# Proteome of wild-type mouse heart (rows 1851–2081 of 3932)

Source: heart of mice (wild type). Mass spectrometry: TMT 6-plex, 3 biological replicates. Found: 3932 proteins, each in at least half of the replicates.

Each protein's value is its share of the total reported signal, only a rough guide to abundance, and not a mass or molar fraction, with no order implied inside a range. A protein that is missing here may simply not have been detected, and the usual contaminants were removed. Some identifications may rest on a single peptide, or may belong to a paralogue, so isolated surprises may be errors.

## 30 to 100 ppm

| Symbol | Name |
| --- | --- |
| Aamdc | Mth938 domain-containing protein |
| Abat | 4-aminobutyrate aminotransferase, mitochondrial |
| Abcb1a | ATP-dependent translocase ABCB1 |
| Abcf2 | ATP-binding cassette sub-family F member 2 |
| Abhd14b | Protein ABHD14B |
| Abracl | Costars family protein ABRACL |
| Acly | ATP-citrate synthase |
| Acta1 | Actin, alpha skeletal muscle |
| Alpk3 | Alpha-protein kinase 3 |
| Ank3 | Ankyrin-3 |
| Anp32b | Acidic leucine-rich nuclear phosphoprotein 32 family member B |
| Ap2a1 | AP-2 complex subunit alpha-1 |
| Ap3b1 | AP-3 complex subunit beta-1 |
| Apoc1 | Apolipoprotein C-I |
| Arfgap1 | ADP-ribosylation factor GTPase-activating protein 1 |
| Armc10 | Armadillo repeat-containing protein 10 |
| Armt1 | Damage-control phosphatase ARMT1 |
| Art1 | GPI-linked NAD(P)(+)--arginine ADP-ribosyltransferase 1 |
| Aspn | Asporin |
| Atxn2 | Ataxin-2 |
| Bcap29 | B-cell receptor-associated protein 29 |
| C4bpa | C4b-binding protein |
| C5 | Complement C5 |
| Cald1 | Caldesmon 1 |
| Calm1 | Calmodulin-1 |
| Capg | Capping protein (Actin filament), gelsolin-like |
| Cavin3 | Caveolae-associated protein 3 |
| Cbx1 | Chromobox protein homolog 1 |
| Ccdc25 | Coiled-coil domain-containing protein 25 |
| Cd300lg | CMRF35-like molecule 9 |
| Cdnf | Cerebral dopamine neurotrophic factor |
| Cebpzos | Protein CEBPZOS |
| Celf2 | CUGBP Elav-like family member 2 |
| Chmp1b1 | Charged multivesicular body protein 1B1 |
| Coa6 | Cytochrome c oxidase assembly factor 6 homolog |
| Coasy | Bifunctional coenzyme A synthase |
| Cog4 | Conserved oligomeric Golgi complex subunit 4 |
| Col5a1 | Collagen alpha-1(V) chain |
| Cope | Coatomer subunit epsilon |
| Cotl1 | Coactosin-like protein |
| Cox20 | Cytochrome c oxidase assembly protein COX20, mitochondrial |
| Cpne1 | Copine-1 |
| Crk | Adapter molecule crk |
| Crkl | Crk-like protein |
| Csl | Citrate synthase |
| Ctsz | Cathepsin Z |
| Cul3 | Cullin-3 |
| Cygb | Cytoglobin |
| Cyrib | CYFIP-related Rac1 interactor B |
| Dcaf8 | DDB1- and CUL4-associated factor 8 |
| Dctn4 | Dynactin subunit 4 |
| Dcun1d1 | DCN1-like protein 1 |
| Dhrs7 | Dehydrogenase/reductase SDR family member 7 |
| Dnajb11 | DnaJ homolog subfamily B member 11 |
| Dnajc28 | DnaJ homolog subfamily C member 28 |
| Dpep1 | Dipeptidase 1 |
| Dusp3 | Dual-specificity protein phosphatase 3 |
| Ears2 | Nondiscriminating glutamyl-tRNA synthetase EARS2, mitochondrial |
| Eea1 | Early endosome antigen 1 |
| Eif3m | Eukaryotic translation initiation factor 3 subunit M |
| Entpd2 | Ectonucleoside triphosphate diphosphohydrolase 2 |
| Erh | Enhancer of rudimentary homolog |
| Erlin2 | Erlin-2 |
| Fam114a2 | Protein FAM114A2 |
| Fam98a | Protein FAM98A |
| Fkbp9 | Peptidyl-prolyl cis-trans isomerase FKBP9 |
| Fsd2 | Fibronectin type III and SPRY domain-containing protein 2 |
| Fus | RNA-binding protein FUS |
| Fyttd1 | UAP56-interacting factor |
| G3bp2 | Ras GTPase-activating protein-binding protein 2 |
| Gbp6 | Guanylate-binding protein 6 |
| Gcat | 2-amino-3-ketobutyrate coenzyme A ligase, mitochondrial |
| Ghitm | Growth hormone-inducible transmembrane protein |
| Gorasp2 | Golgi reassembly-stacking protein 2 |
| Gphn | Gephyrin |
| Gpsm1 | G-protein-signaling modulator 1 |
| Gpt2 | Alanine aminotransferase 2 |
| Gsk3a | Glycogen synthase kinase-3 alpha |
| Gsk3b | Glycogen synthase kinase-3 beta |
| Guk1 | Guanylate kinase |
| H2bc26 | Histone H2B type 3-B |
| Hars2 | Histidine--tRNA ligase, mitochondrial |
| Hbb-b1 | Hemoglobin subunit beta-1 |
| Hdhd3 | Haloacid dehalogenase-like hydrolase domain-containing protein 3 |
| Hebp1 | Heme-binding protein 1 |
| Hectd1 | E3 ubiquitin-protein ligase HECTD1 |
| Hgs | Hepatocyte growth factor-regulated tyrosine kinase substrate |
| Hnrnph2 | Heterogeneous nuclear ribonucleoprotein H2 |
| Homer1 | Homer protein homolog 1 |
| Hsd17b12 | Very-long-chain 3-oxoacyl-CoA reductase |
| Ighg1 | Ig gamma-1 chain C region secreted form |
| Inppl1 | Phosphatidylinositol 3,4,5-trisphosphate 5-phosphatase 2 |
| Iqca1 | Dynein regulatory complex protein 11 |
| Lcp1 | Plastin-2 |
| Lin7c | Protein lin-7 homolog C |
| Lrrc47 | Leucine-rich repeat-containing protein 47 |
| Lrrc57 | Leucine rich repeat containing 57 |
| Lyrm1 | LYR motif-containing protein 1 |
| Lztfl1 | Leucine zipper transcription factor-like protein 1 |
| Macroh2a2 | Core histone macro-H2A.2 |
| Magohb | Mago nashi protein |
| Map2k2 | Dual specificity mitogen-activated protein kinase kinase 2 |
| Mapk3 | Mitogen-activated protein kinase |
| Mapre3 | Microtubule-associated protein RP/EB family member 3 |
| Mat2b | Methionine adenosyltransferase 2 subunit beta |
| Mbl1 | Mannose-binding protein A |
| Mdp1 | Magnesium-dependent phosphatase 1 |
| Metap1d | Methionine aminopeptidase 1D, mitochondrial |
| Mettl7a1 | MCG20149, isoform CRA_a |
| Mgst3 | Glutathione S-transferase 3, mitochondrial |
| Mlf1 | Myeloid leukemia factor 1 |
| Mri1 | Methylthioribose-1-phosphate isomerase |
| Mrpl27 | Large ribosomal subunit protein bL27m |
| Mrpl44 | Large ribosomal subunit protein mL44 |
| Mrps18c | Small ribosomal subunit protein bS18m |
| Mrps28 | Small ribosomal subunit protein bS1m |
| Mrps33 | Small ribosomal subunit protein mS33 |
| Mrps34 | Small ribosomal subunit protein mS34 |
| Mtco1 | Cytochrome c oxidase subunit 1 |
| Mtg1 | Mitochondrial ribosome-associated GTPase 1 |
| Mydgf | Myeloid-derived growth factor |
| Myh4 | Myosin-4 |
| Myl10 | Myosin regulatory light chain 10 |
| Myl11 | Myosin regulatory light chain 11 |
| Mylk | Myosin light chain kinase, smooth muscle |
| Myo18b | Myosin XVIIIb |
| Nagk | N-acetyl-D-glucosamine kinase |
| Nap1l1 | Nucleosome assembly protein 1-like 1 |
| Naprt | Nicotinate phosphoribosyltransferase |
| Nav2 | Neuron navigator 2 |
| Ndufa1 | NADH dehydrogenase [ubiquinone] 1 alpha subcomplex subunit 1 |
| Ndufaf6 | NADH dehydrogenase (ubiquinone) complex I, assembly factor 6 |
| Nfu1 | NFU1 iron-sulfur cluster scaffold homolog, mitochondrial |
| Nme3 | Nucleoside diphosphate kinase 3 |
| Npepl1 | Probable aminopeptidase NPEPL1 |
| Nt5c3b | 7-methylguanosine phosphate-specific 5'-nucleotidase |
| Orm2 | Alpha-1-acid glycoprotein 2 |
| Ostf1 | Osteoclast-stimulating factor 1 |
| Parl | Presenilin-associated rhomboid-like protein, mitochondrial |
| Pdf | Peptide deformylase, mitochondrial |
| Pdlim4 | PDZ and LIM domain protein 4 |
| Pfdn2 | Prefoldin subunit 2 |
| Phospho1 | Phosphoethanolamine/phosphocholine phosphatase |
| Pitpna | Phosphatidylinositol transfer protein alpha isoform |
| Plekha2 | Pleckstrin homology domain-containing family A member 2 |
| Pln | Phospholamban |
| Pon3 | Serum paraoxonase/lactonase 3 |
| Popdc1 | Popeye domain-containing protein 1 |
| Ppat | Amidophosphoribosyltransferase |
| Ppcs | Phosphopantothenate--cysteine ligase |
| Ppox | Protoporphyrinogen oxidase |
| Ppp1r12c | Protein phosphatase 1 regulatory subunit 12C |
| Ppp6r3 | SAPS domain family, member 3, isoform CRA_c |
| Pptc7 | Protein phosphatase PTC7 homolog |
| Prepl | Prolyl endopeptidase-like |
| Prkab2 | 5'-AMP-activated protein kinase subunit beta-2 |
| Ptma | Prothymosin alpha |
| Ptpmt1 | Phosphatidylglycerophosphatase and protein-tyrosine phosphatase 1 |
| QNG1 | Queuosine 5'-phosphate N-glycosylase/hydrolase |
| Rab3a | Ras-related protein Rab-3A |
| Rad23a | UV excision repair protein RAD23 homolog A |
| Rae1 | mRNA export factor |
| Rala | Ras-related protein Ral-A |
| Raph1 | MCG116540, isoform CRA_b |
| Rars2 | Probable arginine--tRNA ligase, mitochondrial |
| Rbbp9 | Serine hydrolase RBBP9 |
| Rbmxl1 | RNA binding motif protein, X-linked-like-1 |
| Rbp4 | Retinol-binding protein 4 |
| Rbx1 | E3 ubiquitin-protein ligase RBX1 |
| Rheb | GTP-binding protein Rheb |
| Rpl27a | Large ribosomal subunit protein uL15 |
| Rps14 | Small ribosomal subunit protein uS11 |
| Rrad | GTP-binding protein RAD |
| Ruvbl1 | RuvB-like 1 |
| Sae1 | SUMO-activating enzyme subunit 1 |
| Sdhaf2 | Succinate dehydrogenase assembly factor 2, mitochondrial |
| Sec24c | SEC24 related gene family, member C (S. cerevisiae), isoform CRA_a |
| Sepsecs | O-phosphoseryl-tRNA(Sec) selenium transferase |
| Serpina3n | Serine (Or cysteine) peptidase inhibitor, clade A, member 3N, isoform CRA_a |
| Serpinb9 | Leukocyte elastase inhibitor |
| Sirt2 | NAD-dependent protein deacetylase sirtuin-2 |
| Slc25a46 | Mitochondrial outer membrane protein SLC25A46 |
| Slc25a51 | Solute carrier family 25 member 51 |
| Smc1a | Structural maintenance of chromosomes protein 1A |
| Smim12 | Small integral membrane protein 12 |
| Smyd1 | Histone-lysine N-methyltransferase Smyd1 |
| Smyd2 | N-lysine methyltransferase SMYD2 |
| Snrnp200 | U5 small nuclear ribonucleoprotein 200 kDa helicase |
| Snrpa1 | U2 small nuclear ribonucleoprotein A' |
| Snrpd3 | Small nuclear ribonucleoprotein Sm D3 |
| Snx6 | Sorting nexin-6 |
| Srpra | Signal recognition particle receptor subunit alpha |
| Srsf6 | Serine/arginine-rich splicing factor 6 |
| Stat1 | Signal transducer and activator of transcription |
| Stat3 | Signal transducer and activator of transcription 3 |
| Stxbp3 | Syntaxin-binding protein 3 |
| Sun1 | SUN domain-containing protein 1 |
| Syne1 | Nesprin-1 |
| Tbcb | Tubulin-folding cofactor B |
| Tcp11l2 | T-complex protein 11-like protein 2 |
| Tial1 | Nucleolysin TIAR |
| Tinagl1 | Tubulointerstitial nephritis antigen-like |
| Tiprl | TIP41-like protein |
| Tmco1 | Calcium load-activated calcium channel |
| Tmed2 | Transmembrane emp24 domain-containing protein 2 |
| Tmem14c | Transmembrane protein 14C |
| Tmem205 | Transmembrane protein 205 |
| Tmem30a | Cell cycle control protein 50A |
| Tmsb10 | Thymosin beta-10 |
| Tmx4 | Thioredoxin-related transmembrane protein 4 |
| Tnni3k | Serine/threonine-protein kinase TNNI3K |
| Tns2 | Tensin-2 |
| Triap1 | TP53-regulated inhibitor of apoptosis 1 |
| Trmt10c | tRNA methyltransferase 10 homolog C |
| Tsg101 | Tumor susceptibility gene 101 protein |
| Ttc39a | Tetratricopeptide repeat protein 39A |
| Tuba1a | Tubulin alpha-1A chain |
| Tubb2a | Tubulin beta-2A chain |
| Twf1 | Twinfilin-1 |
| Txndc5 | Thioredoxin domain-containing protein 5 |
| Uap1 | UDP-N-acetylhexosamine pyrophosphorylase |
| Uba3 | NEDD8-activating enzyme E1 catalytic subunit |
| Ube2o | (E3-independent) E2 ubiquitin-conjugating enzyme UBE2O |
| Ubtf | Nucleolar transcription factor 1 |
| Ubxn1 | UBX domain-containing protein 1 |
| Usp47 | Ubiquitin carboxyl-terminal hydrolase 47 |
| Vamp5 | Vesicle-associated membrane protein 5 |
| Vldlr | Very low-density lipoprotein receptor |
| Vps25 | Vacuolar protein-sorting-associated protein 25 |
| Yap1 | Transcriptional coactivator YAP1 |
| Ykt6 | Synaptobrevin homolog YKT6 |